**MLYCD Uncharacterized protein in Gallus gallus**

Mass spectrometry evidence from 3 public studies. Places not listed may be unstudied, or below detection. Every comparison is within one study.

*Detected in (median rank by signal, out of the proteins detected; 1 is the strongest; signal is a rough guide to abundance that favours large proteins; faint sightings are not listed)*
- liver: no. 1700 of 5300 (1 study)
- DT40 cells: no. 3800 of 6100 (1 study)

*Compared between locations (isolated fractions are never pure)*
- Gallus gallus embryo cells | migrasomes (trypsin) vs cell body | 1.9× higher (n=2)